**Homo sapiens ALDH1L2, Mitochondrial 10-formyltetrahydrofolate dehydrogenase (entries 1 to 257 of 514)**

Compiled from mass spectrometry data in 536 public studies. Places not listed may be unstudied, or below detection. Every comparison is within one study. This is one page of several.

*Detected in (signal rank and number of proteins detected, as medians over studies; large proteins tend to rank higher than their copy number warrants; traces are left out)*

- NCI-H929 cells  rank 77 of 8500 (1 study)
- KMS-34 cells  rank 85 of 4700 (1 study)
- mesangial cells  rank 120 of 6800 (1 study)
- pancreas  rank 98 of 3600 (6 studies, 75 to 2400)
- bone marrow mesenchymal stromal cells  rank 140 of 4800 (2 studies, 130 to 140)
- iris  rank 120 of 2800 (1 study)
- pancreatic cancer cells  rank 150 of 4000 (1 study)
- valve interstitial cells  rank 210 of 7600 (1 study)
- SGBS preadipocytes  rank 130 of 2600 (1 study)
- nasal mucosa  rank 170 of 4000 (1 study)
- HFFF2 cells  rank 220 of 6700 (1 study)
- synovial fibroblasts  rank 210 of 6000 (1 study)
- pancreatic stroma  rank 130 of 2000 (1 study)
- exocrine pancreas  rank 240 of 5800 (2 studies, 230 to 250)
- fibroblasts (Homo sapiens with Human betaherpesvirus 5)  rank 270 of 6900 (1 study)
- HFFF-TERT fibroblasts (Homo sapiens with Human betaherpesvirus 5)  rank 280 of 7000 (2 studies, 190 to 360)
- choroid plexus organoids  rank 260 of 6300 (1 study)
- cancer cell lines  rank 290 of 7300 (1 study)
- osteoblasts  rank 310 of 7100 (1 study)
- myospheres  rank 210 of 2500 (1 study)
- liver  rank 320 of 5300 (7 studies, 130 to 4400)
- NCI-H660 cells  rank 460 of 9500 (1 study)
- Ishikawa cells  rank 390 of 6800 (1 study)
- A-498 cells  rank 430 of 7400 (1 study)
- brown adipocytes  rank 280 of 3100 (1 study)
- exocrine pancreas parenchyma  rank 260 of 2500 (1 study)
- fibroblasts (Homo sapiens with Murine respirovirus)  rank 450 of 7300 (1 study)
- HFFF-TERT fibroblasts  rank 450 of 6900 (2 studies, 350 to 540)
- HFFF-TERT fibroblasts (Homo sapiens with human cytomegalovirus)  rank 410 of 5800 (1 study)
- HFFF-TERT fibroblasts (Homo sapiens with Vaccinia virus)  rank 460 of 6900 (2 studies, 350 to 570)
- bone marrow stromal cells  rank 330 of 2800 (2 studies, 140 to 510)
- fibroblasts (Homo sapiens with human cytomegalovirus)  rank 500 of 6600 (1 study)
- Tig120 fibroblasts  rank 390 of 3500 (1 study)
- THP-1 macrophages (Homo sapiens with Vaccinia virus)  rank 570 of 7200 (1 study)
- hepatic stellate cells  rank 580 of 6400 (1 study)
- bone marrow plasma cells  rank 460 of 3900 (1 study)
- kidney tubular epithelial cells  rank 710 of 9200 (1 study)
- UPMM2 cells  rank 410 of 3000 (1 study)
- HFF cells infected with parasites (Toxoplasma gondii with Homo sapiens)  rank 480 of 4000 (1 study)
- urothelial cells  rank 670 of 7500 (1 study)
- astrocytes  rank 600 of 5600 (1 study)
- urothelial cells (Homo sapiens with BK polyomavirus)  rank 700 of 7500 (1 study)
- mesenchymal stem cells  rank 560 of 4800 (4 studies, 220 to 1000)
- skeletal muscle myotubes  rank 500 of 3400 (2 studies, 130 to 870)
- fibroblasts  rank 660 of 5700 (6 studies, 220 to 2400)
- COR-L24 cells  rank 840 of 8500 (1 study)
- 1BR3-hTERT cells  rank 800 of 7400 (1 study)
- HFFF2 cells (Homo sapiens with Human betaherpesvirus 5)  rank 770 of 6800 (1 study)
- skin fibroblasts  rank 640 of 4100 (9 studies, middle half 450 to 1400)
- meibomian gland carcinoma cells  rank 620 of 3800 (1 study)
- high-grade glioma  rank 700 of 4600 (1 study)
- osteosarcoma cells  rank 870 of 7100 (1 study)
- 3D bone model  rank 610 of 3300 (1 study)
- cardiac fibroblasts  rank 610 of 3200 (2 studies, 540 to 680)
- synovial membrane  rank 910 of 7000 (1 study)
- medulla oblongata  rank 590 of 2900 (1 study)
- AMO-1 cells  rank 800 of 5300 (1 study)
- olfactory neuroepithelial cells  rank 600 of 2900 (1 study)
- BE(2)-C cells  rank 960 of 7400 (1 study)
- temporal artery  rank 730 of 4200 (1 study)
- bone marrow mesenchymal stem cells  rank 720 of 4000 (3 studies, 230 to 1200)
- occipital cortex  rank 720 of 3800 (1 study)
- GSC456 glioblastoma stem cells  rank 980 of 7000 (1 study)
- dermal fibroblasts  rank 860 of 5300 (10 studies, middle half 680 to 1000)
- astrocytes (Homo sapiens with Human immunodeficiency virus 1 with Severe acute respiratory syndrome coronavirus 2)  rank 880 of 5600 (1 study)
- HBLAK cells  rank 580 of 2400 (1 study)
- astrocytes (Homo sapiens with Severe acute respiratory syndrome coronavirus 2)  rank 900 of 5600 (1 study)
- UMRC-2 cells  rank 590 of 2400 (1 study)
- JJN-3 cells  rank 1100 of 8400 (1 study)
- pancreatic stellate cells  rank 460 of 1300 (1 study)
- testicular peritubular cells  rank 440 of 1200 (1 study)
- diffuse intrinsic pontine glioma cells  rank 800 of 3800 (1 study)
- parietal cortex  rank 790 of 3700 (1 study)
- iPSC-derived endothelial cells  rank 1100 of 6700 (1 study)
- HFF-1 cells (Homo sapiens with Human betaherpesvirus 5)  rank 960 of 5100 (1 study)
- SaOS-2 cells  rank 1000 of 5400 (2 studies, 750 to 1200)
- A2780 cells  rank 1100 of 6100 (4 studies, 830 to 5300)
- dental pulp stem cells  rank 900 of 4400 (1 study)
- THP-1 cells (Homo sapiens with Semliki Forest virus)  rank 960 of 4900 (1 study)
- MCF7-TR cells  rank 770 of 3100 (1 study)
- cardiac microtissue  rank 800 of 3300 (1 study)
- 451Lu cells  rank 880 of 4000 (1 study)
- MDA-MB-468 cells  rank 1100 of 5600 (5 studies, 660 to 2100)
- brain  rank 1000 of 4900 (4 studies, 680 to 3400)
- bone marrow-derived mesenchymal stromal cells  rank 370 of 650 (1 study)
- cancer-associated fibroblasts  rank 1200 of 6700 (2 studies, 120 to 2200)
- foreskin fibroblasts  rank 800 of 3000 (3 studies, 130 to 820)
- prostate tumor orthograft (Homo sapiens with Mus musculus)  rank 790 of 3000 (1 study)
- bone marrow stromal stem cells  rank 890 of 3700 (1 study)
- fibroblastic foci  rank 760 of 2700 (1 study)
- SK-N-BE(2) cells (Homo sapiens with Human alphaherpesvirus 3)  rank 1100 of 5600 (1 study)
- BJ-5ta cells  rank 1200 of 6400 (1 study)
- iPSC-derived astrocytes (Homo sapiens with JC polyomavirus)  rank 1300 of 7600 (1 study)
- aortic smooth muscle cells  rank 1100 of 5300 (1 study)
- pancreatic tumor  rank 1300 of 7600 (3 studies, 630 to 1700)
- Hs 578T cells  rank 1200 of 5600 (2 studies, 180 to 2100)
- U-87 MG cells  rank 1400 of 7400 (3 studies, 1100 to 3200)
- pleura  rank 1200 of 5500 (1 study)
- NB1 cells  rank 1500 of 8300 (2 studies, 340 to 2600)
- cultured adipocytes  rank 1200 of 6000 (1 study)
- tumor pericytes  rank 1200 of 5600 (1 study)
- pancreatic islets  rank 1100 of 4700 (3 studies, 60 to 1400)
- SW1710 cells  rank 840 of 2500 (1 study)
- cytotrophoblast progenitor cells  rank 900 of 2900 (1 study)
- temporal lobe  rank 1000 of 3800 (1 study)
- MCF10A cells  rank 1300 of 6000 (8 studies, middle half 890 to 1600)
- soleus muscle  rank 1300 of 5800 (1 study)
- PSN1 cells  rank 1700 of 8900 (1 study)
- white matter  rank 1100 of 3600 (1 study)
- placenta barrier model  rank 1500 of 7000 (1 study)
- bone marrow mesenchymal progenitor cells  rank 1100 of 3500 (1 study)
- lentoid bodies  rank 1700 of 8700 (1 study)
- KM12L4a cells  rank 1400 of 5600 (1 study)
- IMR-32 cells  rank 1000 of 3200 (1 study)
- gingival fibroblasts (Homo sapiens with Human alphaherpesvirus 1)  rank 1300 of 5200 (1 study)
- WI-38 cells  rank 940 of 2500 (1 study)
- BJ fibroblasts  rank 940 of 2500 (1 study)
- meningioma  rank 750 of 1600 (2 studies, 540 to 970)
- DKFZ-BT40 cells  rank 1400 of 5600 (1 study)
- muscle-tendon tissue  rank 1000 of 3000 (1 study)
- cultured breast cell line  rank 1600 of 6900 (1 study)
- occipital artery  rank 1300 of 4200 (1 study)
- pancreatic tumor stroma  rank 860 of 1900 (1 study)
- NCH82 cells  rank 1000 of 2600 (1 study)
- midbrain organoids  rank 1600 of 6300 (1 study)
- OPM-2 cells  rank 1800 of 8100 (1 study)
- AML cells  rank 1600 of 6200 (2 studies, 270 to 2900)
- MM.1S cells  rank 1500 of 5400 (5 studies, 500 to 1900)
- K029A cells  rank 1700 of 6600 (1 study)
- OCI-AML3 cells  rank 1300 of 4300 (1 study)
- kidney  rank 1200 of 3500 (2 studies, 880 to 1500)
- SUIT-2.028 cells  rank 860 of 1700 (1 study)
- adipose-derived stem cells  rank 1200 of 3100 (1 study)
- HLE-B3 cells  rank 1500 of 4600 (1 study)
- liver sinusoidal endothelial cells  rank 1800 of 6800 (1 study)
- iPSC-derived astrocytes  rank 1800 of 6900 (3 studies, 1600 to 3200)
- thoracic aorta  rank 1800 of 6800 (1 study)
- HFF-1 cells  rank 1500 of 4700 (4 studies, 630 to 2000)
- stem cell-derived cardiomyocyte aggregates  rank 1400 of 4000 (1 study)
- myotubes  rank 1300 of 3700 (2 studies, 610 to 2100)
- HFF-1 cells (Homo sapiens with Monkeypox virus)  rank 1200 of 3000 (1 study)
- iPSC-derived cardiomyocytes  rank 1800 of 6500 (3 studies, 560 to 4600)
- 22Rv1 cells  rank 1600 of 5200 (7 studies, 660 to 3300)
- proximal tubular epithelial cells  rank 1800 of 6400 (1 study)
- cerebral cortex  rank 1800 of 6100 (2 studies, 1600 to 2000)
- AC16 cells  rank 1800 of 6500 (2 studies, 1700 to 2000)
- SK-MEL-28 cells  rank 2400 of 11000 (1 study)
- breast tumor  rank 1600 of 4900 (3 studies, 1300 to 2600)
- cholangiocytes  rank 2000 of 7500 (1 study)
- frontal cortex  rank 1700 of 5300 (2 studies, 860 to 2600)
- THP-1 macrophages  rank 1700 of 5200 (8 studies, middle half 1100 to 2000)
- THP-1 cells  rank 1700 of 5100 (13 studies, middle half 1200 to 2400)
- LGG275 astrocytoma cells  rank 1800 of 5300 (1 study)
- RH36 cells  rank 1600 of 4300 (1 study)
- SW1990 cells  rank 2100 of 7000 (1 study)
- NCI-H1650 cells  rank 1500 of 3300 (1 study)
- ovarian tumor  rank 2300 of 8100 (2 studies, 2200 to 2400)
- KM12 cells  rank 1900 of 5500 (2 studies, 1100 to 2700)
- 293T cells  rank 1500 of 3200 (1 study)
- adrenal gland  rank 2100 of 6300 (3 studies, 1500 to 3800)
- TIG-3 cells  rank 2200 of 6700 (1 study)
- SU.86.86 cells  rank 2400 of 7900 (1 study)
- H460 cells  rank 2200 of 6500 (1 study)
- SK-BR-3 cells  rank 2000 of 5600 (1 study)
- Kasumi-1 cells  rank 1800 of 4500 (3 studies, 1700 to 3300)
- induced neurons  rank 2300 of 7600 (3 studies, 1600 to 3300)
- melanoma  rank 2100 of 6100 (2 studies, 1600 to 2600)
- skeletal muscle  rank 1800 of 4400 (4 studies, 840 to 2500)
- giant cell tumor of bone cells  rank 2300 of 7000 (1 study)
- CuFi-5 cells  rank 1700 of 3700 (1 study)
- pluripotent stem cells  rank 2100 of 5600 (1 study)
- mitral valve  rank 1500 of 3000 (1 study)
- head and neck squamous cell carcinoma tumor  rank 2700 of 9200 (1 study)
- NCI-H838 cells  rank 1600 of 3100 (1 study)
- urine  rank 1300 of 2000 (1 study)
- colorectal tumor  rank 2500 of 8000 (2 studies, 1000 to 4100)
- prostate cancer cells  rank 2800 of 9600 (1 study)
- HEK293T cells  rank 2100 of 5500 (30 studies, middle half 1600 to 2900)
- medulloblastoma  rank 2500 of 7700 (2 studies, 2200 to 2800)
- SK-N-BE(2) cells  rank 2300 of 6600 (2 studies, 840 to 3800)
- liver metastasis  rank 2400 of 7000 (1 study)
- H4 cells  rank 2100 of 5100 (1 study)
- monocyte-derived macrophages  rank 2200 of 5500 (2 studies, 1400 to 2900)
- pancreatic neuroendocrine neoplasm  rank 2400 of 7000 (1 study)
- intestine  rank 1500 of 2600 (1 study)
- oral squamous cell carcinoma  rank 2000 of 4600 (1 study)
- myocardium  rank 2300 of 6000 (1 study)
- MDA-MB-231-LM2 cells  rank 2200 of 5600 (1 study)
- skin  rank 1900 of 4200 (6 studies, 1200 to 3300)
- embryoid bodies  rank 2800 of 9000 (1 study)
- femoral artery  rank 1800 of 3600 (1 study)
- RD cells  rank 2600 of 7700 (2 studies, 1100 to 4100)
- breast  rank 2400 of 6600 (2 studies, 1800 to 3000)
- olfactory mucosa  rank 1700 of 3300 (1 study)
- aortic valve  rank 1900 of 3800 (1 study)
- glioblastoma  rank 2400 of 6400 (3 studies, 1900 to 3500)
- anterior lens capsule  rank 2300 of 5500 (1 study)
- VM-Cub-1 cells  rank 1500 of 2400 (1 study)
- medulloblastoma tumor  rank 2800 of 8300 (1 study)
- HSMM-C3 cells  rank 2000 of 4100 (1 study)
- vertebra bone marrow  rank 2300 of 5400 (1 study)
- adipocytes  rank 1900 of 3700 (2 studies, 810 to 3000)
- iPSC-derived neurons  rank 2600 of 6900 (3 studies, 2600 to 4100)
- skull  rank 2300 of 5100 (1 study)
- liver spheroids  rank 2400 of 5900 (1 study)
- lung tumor  rank 2200 of 4700 (5 studies, 740 to 3900)
- dentate gyrus  rank 2200 of 4900 (1 study)
- T47D cells  rank 2400 of 5600 (1 study)
- colon mucosa  rank 2200 of 4600 (2 studies, 1800 to 2500)
- LP-1 cells  rank 2900 of 8100 (1 study)
- pelvis bone marrow  rank 2400 of 5500 (1 study)
- renal proximal tubular epithelial cells  rank 2800 of 7500 (1 study)
- pheochromocytoma cells  rank 2000 of 3600 (1 study)
- skull bone marrow  rank 2100 of 4300 (1 study)
- MOLM-13 cells  rank 2500 of 5800 (3 studies, 1600 to 2600)
- AC16 cells (Homo sapiens with Severe acute respiratory syndrome coronavirus 2)  rank 2200 of 4400 (1 study)
- keratinocytes  rank 2300 of 4500 (2 studies, 2200 to 2400)
- HepG2 cells  rank 2700 of 6200 (9 studies, middle half 2200 to 3700)
- renal proximal tubular epithelial cells (Homo sapiens with BK polyomavirus)  rank 3000 of 7500 (1 study)
- colorectal cancer organoid cells  rank 1900 of 3000 (1 study)
- myoblasts  rank 2000 of 3400 (1 study)
- myoblasts (Homo sapiens with Zika virus)  rank 2000 of 3300 (1 study)
- carotid atherosclerotic plaque  rank 2300 of 4400 (1 study)
- KYSE-270 cells  rank 3200 of 8300 (1 study)
- colon goblet cells  rank 2900 of 6800 (1 study)
- left atrium  rank 2500 of 5300 (1 study)
- IMR-90 cells  rank 3100 of 7500 (1 study)
- DKFZ-BT66 cells  rank 2700 of 5700 (1 study)
- OCI-AML2 cells  rank 2400 of 4400 (1 study)
- KM12C cells  rank 2900 of 6800 (1 study)
- Huh7 cells (Homo sapiens with Severe acute respiratory syndrome coronavirus 2)  rank 2300 of 4200 (1 study)
- colon organoids  rank 2900 of 6800 (1 study)
- umbilical vein endothelial cells  rank 2400 of 4700 (2 studies, 1300 to 3600)
- ERα-CALUX cells  rank 2500 of 4700 (1 study)
- cultured cancer cells  rank 3300 of 8300 (1 study)
- differentiated neural progenitor cells  rank 2800 of 5900 (1 study)
- colon  rank 2700 of 5600 (2 studies, 2400 to 3000)
- N/TERT-1 keratinocytes  rank 3000 of 6900 (1 study)
- cardiac organoids  rank 2600 of 5000 (2 studies, 1900 to 3300)
- pelvis  rank 2700 of 5400 (1 study)
- SK-N-BE(2)-C cells  rank 2500 of 4700 (1 study)
- bile duct  rank 2600 of 4600 (1 study)
- BT40 cells  rank 2600 of 4600 (1 study)
- U2OS cells  rank 3300 of 7500 (6 studies, 2100 to 5000)
- THP-1 cells (Homo sapiens with Mycobacterium marinum)  rank 2100 of 3100 (1 study)
- interventricular septum  rank 2800 of 5400 (1 study)
- HEK293T cells (Homo sapiens with Severe acute respiratory syndrome coronavirus 2)  rank 2800 of 5200 (1 study)
- A549 cells  rank 3300 of 7400 (12 studies, middle half 2300 to 4400)
- HEK293 cells  rank 3300 of 7100 (13 studies, middle half 2300 to 4900)
- K562 cells  rank 3300 of 7100 (8 studies, middle half 2900 to 4000)
- A375 cells  rank 3200 of 6800 (7 studies, 2800 to 5800)
- Ewing sarcoma xenograft tumors (Homo sapiens with Mus musculus)  rank 2900 of 5600 (1 study)
- retinal pigment epithelium  rank 3300 of 7100 (1 study)
- OVCAR-3 cells  rank 3700 of 8700 (2 studies, 3600 to 3800)
- PANC-1 cells  rank 3300 of 6800 (2 studies, 1900 to 4600)
- A431 cells  rank 3100 of 6200 (2 studies, 1200 to 5000)
- gastric cancer cell lines  rank 3500 of 7500 (1 study)